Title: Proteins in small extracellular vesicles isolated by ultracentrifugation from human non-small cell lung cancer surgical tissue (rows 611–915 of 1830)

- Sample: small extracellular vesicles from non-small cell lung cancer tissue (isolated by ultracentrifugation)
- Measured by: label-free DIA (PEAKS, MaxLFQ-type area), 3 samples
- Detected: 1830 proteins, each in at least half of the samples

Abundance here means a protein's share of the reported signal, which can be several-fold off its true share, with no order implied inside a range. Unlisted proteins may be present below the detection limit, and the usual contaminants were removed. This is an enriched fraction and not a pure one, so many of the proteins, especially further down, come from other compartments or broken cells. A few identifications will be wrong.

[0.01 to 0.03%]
Gene name,Accession,Description
A0A3B3ITX4,A0A3B3ITX4,"ATP synthase subunit O, mitochondrial"
A0A7I2V2H3,A0A7I2V2H3,Proteasome subunit alpha type
A0A8I5KWQ7,A0A8I5KWQ7,Krev interaction trapped protein 1
A6NM71,A6NM71,PRA1 family protein
ACE,P12821,Angiotensin-converting enzyme
ACP2,E9PHY0,Lysosomal acid phosphatase
ACSL1,D6RG07,Acyl-CoA synthetase long chain family member 1
ACTR2,P61160,Actin-related protein 2
ACTR3B,Q9P1U1,Actin-related protein 3B
ACTR3C,H7C4J1,Actin related protein 3C
ADGRE5,P48960,Adhesion G protein-coupled receptor E5
ADGRL1,O94910,Adhesion G protein-coupled receptor L1
ADH1C,A0A087WU81,"Alcohol dehydrogenase 1C (class I), gamma polypeptide"
ADH4,P08319,All-trans-retinol dehydrogenase [NAD(+)] ADH4
ADH5,D6RFE4,Alcohol dehydrogenase class-3
AGPAT3,Q9NRZ7,1-acyl-sn-glycerol-3-phosphate acyltransferase gamma
AGR3,Q8TD06,Anterior gradient protein 3
AHCY,P23526,Adenosylhomocysteinase
ALCAM,Q13740,CD166 antigen
ALG5,A0A7P0T8X9,Dolichyl-phosphate beta-glucosyltransferase
ALOXE3,J3KPH2,"Arachidonate lipoxygenase 3, isoform CRA_a"
ANXA13,P27216,Annexin A13
AP2A1,O95782,AP-2 complex subunit alpha-1
APOA4,P06727,Apolipoprotein A-IV
AQP5,P55064,Aquaporin-5
ARF4,P18085,ADP-ribosylation factor 4
ARF6,P62330,ADP-ribosylation factor 6
ARPC4,P59998,Actin-related protein 2/3 complex subunit 4
ARPC4-TTLL3,H7C0A3,ARPC4-TTLL3 readthrough
ARPC5,O15511,Actin-related protein 2/3 complex subunit 5
ATP11A,P98196,Phospholipid-transporting ATPase IH
ATP2A3,Q93084,Sarcoplasmic/endoplasmic reticulum calcium ATPase 3
ATP5MG,A0A8I5KSW3,ATP synthase membrane subunit g
ATP5MGL,Q7Z4Y8,"ATP synthase subunit g 2, mitochondrial"
ATP6V0D1,H3BSG7,ATPase H+ transporting V0 subunit d1
B4DEV8,B4DEV8,Proteasome subunit alpha type
BCAP29,H7C5E2,B-cell receptor-associated protein
BPNT2,Q9NX62,"Golgi-resident adenosine 3',5'-bisphosphate 3'-phosphatase"
BTN3A3,O00478,Butyrophilin subfamily 3 member A3
C7,P10643,Complement component C7
C8A,A0A8Q3WKT7,Complement C8 alpha chain
C8B,A0A8Q3SI88,Complement component C8 beta chain
CACNA2D1,P54289,Voltage-dependent calcium channel subunit alpha-2/delta-1
CAP1,Q5T0R9,Cyclase associated actin cytoskeleton regulatory protein 1
CAPN1,P07384,Calpain-1 catalytic subunit
CAPN2,P17655,Calpain-2 catalytic subunit
CAPZA1,P52907,F-actin-capping protein subunit alpha-1
CAPZA2,P47755,F-actin-capping protein subunit alpha-2
CCDC47,Q96A33,PAT complex subunit CCDC47
CCN5,O76076,CCN family member 5
CD302,Q8IX05,CD302 antigen
CD40,P25942,Tumor necrosis factor receptor superfamily member 5
CD5L,O43866,CD5 antigen-like
CDH1,P12830,Cadherin-1
CDH13,P55290,Cadherin-13
CDS2,O95674,Phosphatidate cytidylyltransferase 2
CEPT1,Q9Y6K0,Choline/ethanolaminephosphotransferase 1
CHP1,H0YKE7,Calcineurin like EF-hand protein 1
CHST14,Q8NCH0,Carbohydrate sulfotransferase 14
CLCC1,A0A6Q8PG68,Chloride channel CLIC-like protein 1
CLPTM1L,G5E9Z2,Lipid scramblase CLPTM1L
COL18A1,H7BXV5,Collagen type XVIII alpha 1 chain
COL6A3,C9JNG9,Collagen alpha-3(VI) chain
COX7A2,H0UI06,"Cytochrome c oxidase subunit 7A2, mitochondrial"
COX7C,D6R9Z7,"Cytochrome c oxidase subunit 7C, mitochondrial"
CPT1A,P50416,"Carnitine O-palmitoyltransferase 1, liver isoform"
CRMP1,E9PD68,Dihydropyrimidinase-related protein 1
CRTAC1,Q9NQ79,Cartilage acidic protein 1
CSTB,A0A1W2PS52,Cystatin-B
CTSB,E9PS78,Cathepsin B
CXCL12,P48061,Stromal cell-derived factor 1
CXCL13,O43927,C-X-C motif chemokine 13
CXCL17,Q6UXB2,C-X-C motif chemokine 17
CYP51A1,A0A8I5KRT9,Lanosterol 14-alpha demethylase
CYSTM1,Q9H1C7,Cysteine-rich and transmembrane domain-containing protein 1
DAG1,Q14118,Dystroglycan 1
DHCR24,A0A0A0MTI1,Delta(24)-sterol reductase
DNAJB11,Q9UBS4,DnaJ homolog subfamily B member 11
DPM1,A0A804HJ93,Dolichol-phosphate mannosyltransferase subunit 1
DPYSL2,E5RFU4,Dihydropyrimidinase like 2
DPYSL3,Q14195,Dihydropyrimidinase-related protein 3
DUS4L-BCAP29,A0A669KAY5,tRNA-dihydrouridine(20a/20b) synthase
DYNLL1,P63167,"Dynein light chain 1, cytoplasmic"
E9PAM4,E9PAM4,Phosphatidylinositol 4-kinase type 2
E9PP27,E9PP27,EF-hand domain-containing protein
EEF2,P13639,Elongation factor 2
EGFR,P00533,Epidermal growth factor receptor
EHD4,Q9H223,EH domain-containing protein 4
ELOVL1,Q9BW60,Very long chain fatty acid elongase 1
EMC7,Q9NPA0,Endoplasmic reticulum membrane protein complex subunit 7
ENO1,A0A2R8Y6I8,Enolase 1
ENPP4,Q9Y6X5,Bis(5'-adenosyl)-triphosphatase ENPP4
ENPP7,Q6UWV6,Ectonucleotide pyrophosphatase/phosphodiesterase family member 7
EPB41L3,Q9Y2J2,Band 4.1-like protein 3
ERLIN1,B0QZ43,Erlin
ERMP1,A0A8I5QJT4,Endoplasmic reticulum metallopeptidase 1
EVPL,Q92817,Envoplakin
F6X3S4,F6X3S4,Angiotensin-converting enzyme
FAP,B4DLR2,Fibroblast activation protein alpha
FARP1,Q9Y4F1,"FERM, ARHGEF and pleckstrin domain-containing protein 1"
FERMT2,H0YJ34,FERM domain containing kindlin 2
FERMT3,F5H1C6,Fermitin family homolog 3
FITM2,Q8N6M3,Acyl-coenzyme A diphosphatase FITM2
FOLR2,J3KR13,Folate receptor beta
FZD1,Q9UP38,Frizzled-1
GALNT1,Q10472,Polypeptide N-acetylgalactosaminyltransferase 1
GALNT3,Q14435,Polypeptide N-acetylgalactosaminyltransferase 3
GGT1,E7ET76,Gamma-glutamyltransferase 1
GGT2P,P36268,Inactive glutathione hydrolase 2
GGT3P,A6NGU5,Putative glutathione hydrolase 3 proenzyme
GNAT3,A8MTJ3,Guanine nucleotide-binding protein G(t) subunit alpha-3
GNB4,Q9HAV0,Guanine nucleotide-binding protein subunit beta-4
GNG10,P50151,Guanine nucleotide-binding protein G(I)/G(S)/G(O) subunit gamma-10
GNG2,G3V415,G protein subunit gamma 2
GOLIM4,O00461,Golgi integral membrane protein 4
GOLM2,Q6P4E1,Protein GOLM2
GPR108,M0QZY1,G protein-coupled receptor 108
GRIN2C,H0Y2V8,Glutamate receptor
GSDMA,J3KRG2,Gasdermin A
H3BM21,H3BM21,Integrin beta
H3BNX3,H3BNX3,"Sulfide:quinone oxidoreductase, mitochondrial"
HACD2,H7C4K8,Very-long-chain (3R)-3-hydroxyacyl-CoA dehydratase
HERC1,H0YK60,HECT and RLD domain containing E3 ubiquitin protein ligase family member 1
HP,J3KSV1,Haptoglobin
HPCA,P84074,Neuron-specific calcium-binding protein hippocalcin
HPX,P02790,Hemopexin
HRG,P04196,Histidine-rich glycoprotein
HS2ST1,A0A8I5KR52,Heparan sulfate 2-O-sulfotransferase 1
HSD17B6,O14756,17-beta-hydroxysteroid dehydrogenase type 6
HSP90AA1,P07900,Heat shock protein HSP 90-alpha
IGLL5,A0A0B4J231,Immunoglobulin lambda like polypeptide 5
IGSF8,Q969P0,Immunoglobulin superfamily member 8
ILK,A0A0A0MTH3,Scaffold protein ILK
ILVBL,A1L0T0,2-hydroxyacyl-CoA lyase 2
IST1,J3KR23,IST1 homolog
ITGA2B,P08514,Integrin alpha-IIb
ITGA5,P08648,Integrin alpha-5
ITGAD,Q13349,Integrin alpha-D
ITGB3,I3L4X8,Integrin beta
ITM2B,Q9Y287,Integral membrane protein 2B
ITPR2,Q14571,"Inositol 1,4,5-trisphosphate-gated calcium channel ITPR2"
JTB,O76095,Protein JTB
KCTD12,Q96CX2,BTB/POZ domain-containing protein KCTD12
KDELR3,O43731,ER lumen protein-retaining receptor 3
LAMP2,P13473,Lysosome-associated membrane glycoprotein 2
LDHA,P00338,L-lactate dehydrogenase A chain
LGALS7,P47929,Galectin-7
LHFPL2,Q6ZUX7,LHFPL tetraspan subfamily member 2 protein
LHFPL6,Q9Y693,LHFPL tetraspan subfamily member 6 protein
LMF2,Q9BU23,Lipase maturation factor 2
LUM,P51884,Lumican
LY75,O60449,Lymphocyte antigen 75
LYN,P07948,Tyrosine-protein kinase Lyn
MAMDC2,A0A0G2JQ91,MAM domain-containing protein 2
MGAT1,D6RB69,"Alpha-1,3-mannosyl-glycoprotein 2-beta-N-acetylglucosaminyltransferase"
MGLL,A0A0C4DFN3,Monoglyceride lipase
MGP,P08493,Matrix Gla protein
MMP23B,O75900,Matrix metalloproteinase-23
MT-CO2,P00403,Cytochrome c oxidase subunit 2
MYH14,M0QY43,Myosin heavy chain 14
MYO1B,O43795,Unconventional myosin-Ib
NAPA,M0R213,NSF attachment protein alpha
NDRG1,E7ESM1,N-myc downstream regulated 1
NHERF2,Q15599,Na(+)/H(+) exchange regulatory cofactor NHE-RF2
NPC2,J3KMY5,NPC intracellular cholesterol transporter 2
NRM,Q8IXM6,Nurim
NT5E,P21589,5'-nucleotidase
NTM,F8VTR5,Neurotrimin
NUP210,Q8TEM1,Nuclear pore membrane glycoprotein 210
OTULINL,Q9NUU6,Inactive ubiquitin thioesterase OTULINL
PBXIP1,Q96AQ6,Pre-B-cell leukemia transcription factor-interacting protein 1
PDIA4,P13667,Protein disulfide-isomerase A4
PEBP1,P30086,Phosphatidylethanolamine-binding protein 1
PGK1,P00558,Phosphoglycerate kinase 1
PHB1,P35232,Prohibitin 1
PHB2,Q99623,Prohibitin-2
PIGT,A0A1W2PR70,Phosphatidylinositol glycan anchor biosynthesis class T
PKM,P14618,Pyruvate kinase PKM
PLPP1,O14494,Phospholipid phosphatase 1
PLSCR4,Q9NRQ2,Phospholipid scramblase 4
PLXNB2,O15031,Plexin-B2
PODXL,O00592,Podocalyxin
PON2,A0A0J9YYF0,Paraoxonase 2
PPIAL4G,P0DN37,Peptidyl-prolyl cis-trans isomerase A-like 4G
PPT1,E9PSE5,Palmitoyl-protein thioesterase 1
PRDX4,H7C3T4,thioredoxin-dependent peroxiredoxin
PRDX6,P30041,Peroxiredoxin-6
PRKCA,J3KRN5,Protein kinase C alpha
PRNP,A2A2V1,Major prion protein
PRXL2A,Q9BRX8,Peroxiredoxin-like 2A
PSMA2,A0A024RA52,Proteasome subunit alpha type
PSMA4,H0YMZ1,Proteasome subunit alpha type
PSMA7,O14818,Proteasome subunit alpha type-7
PSMA8,A0A087WYS6,"Proteasome (Prosome, macropain) subunit, alpha type, 8, isoform CRA_b"
PSMB2,A0A087WVV1,Proteasome 20S subunit beta 2
PSMB8,Q5JNW7,Proteasome 20S subunit beta 8
PSMB9,A2ACR1,Proteasome subunit beta
PTGS1,X6RJD6,Prostaglandin-endoperoxide synthase 1
PTK7,Q13308,Inactive tyrosine-protein kinase 7
PTPRCAP,Q14761,Protein tyrosine phosphatase receptor type C-associated protein
RAB10,P61026,Ras-related protein Rab-10
RAB21,Q9UL25,Ras-related protein Rab-21
RAB23,Q9ULC3,Ras-related protein Rab-23
RAB27A,H3BUD9,small monomeric GTPase
RAB2A,P61019,Ras-related protein Rab-2A
RAB5B,P61020,Ras-related protein Rab-5B
RACK1,D6R9L0,Small ribosomal subunit protein RACK1
RALA,P11233,Ras-related protein Ral-A
RAP2B,P61225,Ras-related protein Rap-2b
RCN1,Q15293,Reticulocalbin-1
RDH12,Q96NR8,Retinol dehydrogenase 12
RDX,P35241,Radixin
RETREG3,K7EMF4,Reticulophagy regulator family member 3
RHBDD2,Q6NTF9,Rhomboid domain-containing protein 2
RHOG,P84095,Rho-related GTP-binding protein RhoG
RP2,O75695,Protein XRP2
RPL13A,A0A7I2V5L3,Large ribosomal subunit protein uL13
RPL14,E7EPB3,Large ribosomal subunit protein eL14
RPL27,K7ERY7,Ribosomal protein L27
RPL30,A0A0B4J213,Large ribosomal subunit protein eL30
RPL34,P49207,Large ribosomal subunit protein eL34
RPL35A,P18077,Large ribosomal subunit protein eL33
RPL4,H3BM89,Large ribosomal subunit protein uL4
RPL5,Q5T7N0,Large ribosomal subunit protein uL18
RPL9,D6RAN4,Large ribosomal subunit protein uL6
RPLP0,F8VW21,Large ribosomal subunit protein uL10
RPLP0P6,Q8NHW5,Putative ribosomal protein uL10-like
RPS11,P62280,Small ribosomal subunit protein uS17
RPS13,P62277,Small ribosomal subunit protein uS15
RPS3A,D6R9B6,Ribosomal protein S3A
RPS5,M0R0F0,Small ribosomal subunit protein uS7
RRAS2,P62070,Ras-related protein R-Ras2
RSU1,Q15404,Ras suppressor protein 1
RTN1,Q16799,Reticulon-1
RTN2,O75298,Reticulon-2
S100A13,Q99584,Protein S100-A13
S100A16,Q96FQ6,Protein S100-A16
S100A4,P26447,Protein S100-A4
S1PR2,O95136,Sphingosine 1-phosphate receptor 2
SCN7A,Q01118,Sodium channel protein type 7 subunit alpha
SDF2L1,Q9HCN8,Stromal cell-derived factor 2-like protein 1
SDF4,Q9BRK5,45 kDa calcium-binding protein
SDR16C5,G3V145,"Retinal short chain dehydrogenase reductase isoform 1, isoform CRA_c"
SEC23IP,H7C0V8,SEC23 interacting protein
SEC62,F8WF48,Translocation protein SEC62
SEC63,Q9UGP8,Translocation protein SEC63 homolog
SEL1L,Q9UBV2,Protein sel-1 homolog 1
SELENOT,P62341,Thioredoxin reductase-like selenoprotein T
SEMA3B,B4DEK9,Semaphorin 3B
SEPTIN2,C9IY94,Septin 2
SF3B1,O75533,Splicing factor 3B subunit 1
SGCB,Q16585,Beta-sarcoglycan
SGCD,Q92629,Delta-sarcoglycan
SKOR1,G3V5H7,SKI family transcriptional corepressor 1
SLC12A4,Q9UP95,Solute carrier family 12 member 4
SLC19A1,H3BTQ3,Reduced folate transporter
SLC1A5,Q15758,Neutral amino acid transporter B(0)
SLC22A3,O75751,Solute carrier family 22 member 3
SLC25A24,Q6NUK1,Mitochondrial adenyl nucleotide antiporter SLC25A24
SLC29A1,Q99808,Equilibrative nucleoside transporter 1
SLC2A1,A6NL68,Solute carrier family 2 member 1
SLC34A2,D6RA94,Sodium-dependent phosphate transport protein 2B
SLC35B2,Q8TB61,Adenosine 3'-phospho 5'-phosphosulfate transporter 1
SLC35C1,Q96A29,GDP-fucose transporter 1
SLC39A7,A0A8V8TNV9,Zinc transporter SLC39A7
SNTB1,Q13884,Beta-1-syntrophin
SNTB2,Q13425,Beta-2-syntrophin
SORT1,A0A0J9YX61,Sortilin 1
SPTLC1,A0A8I5QKQ8,Serine palmitoyltransferase 1
SRPRB,C9J5Z8,Signal recognition particle receptor subunit beta
SSR3,Q9UNL2,Translocon-associated protein subunit gamma
STX12,B1AJQ6,Syntaxin 12
STX4,Q12846,Syntaxin-4
STXBP2,M0R0M7,Syntaxin binding protein 2
SUN2,Q9UH99,SUN domain-containing protein 2
SYVN1,Q86TM6,E3 ubiquitin-protein ligase synoviolin
TAGLN3,Q9UI15,Transgelin-3
TAPBPL,Q9BX59,Tapasin-related protein
TINAGL1,Q9GZM7,Tubulointerstitial nephritis antigen-like
TM7SF2,O76062,Delta(14)-sterol reductase TM7SF2
TMBIM1,C9JWV9,Transmembrane BAX inhibitor motif containing 1
TMED3,Q9Y3Q3,Transmembrane emp24 domain-containing protein 3
TMEM164,Q5U3C3,Transmembrane protein 164
TMEM167B,A0A494C0V7,Protein kish-B
TMEM179B,Q7Z7N9,Transmembrane protein 179B
TMEM87A,H3BUZ1,Transmembrane protein 87A
TMEM97,Q5BJF2,Sigma intracellular receptor 2
TMX2,Q9Y320,Thioredoxin-related transmembrane protein 2
TNS1,E7EMG1,Tensin 1
TOR1AIP2,Q8NFQ8,Torsin-1A-interacting protein 2
TRPV2,Q9Y5S1,Transient receptor potential cation channel subfamily V member 2
TSPAN14,H7BXY6,Tetraspanin
TUBB4B,P68371,Tubulin beta-4B chain
TVP23C,Q96ET8,Golgi apparatus membrane protein TVP23 homolog C
UGGT1,Q9NYU2,UDP-glucose:glycoprotein glucosyltransferase 1
VAMP5,O95183,Vesicle-associated membrane protein 5
VAMP8,C9JXZ5,Vesicle associated membrane protein 8
VDAC3,Q9Y277,Non-selective voltage-gated ion channel VDAC3
XRCC6,P12956,X-ray repair cross-complementing protein 6
YIPF5,E5RHH4,Protein YIPF
YIPF6,Q96EC8,Protein YIPF6
YWHAB,P31946,14-3-3 protein beta/alpha
YWHAG,P61981,14-3-3 protein gamma
YWHAH,Q04917,14-3-3 protein eta
YWHAQ,E9PG15,Tyrosine 3-monooxygenase/tryptophan 5-monooxygenase activation protein theta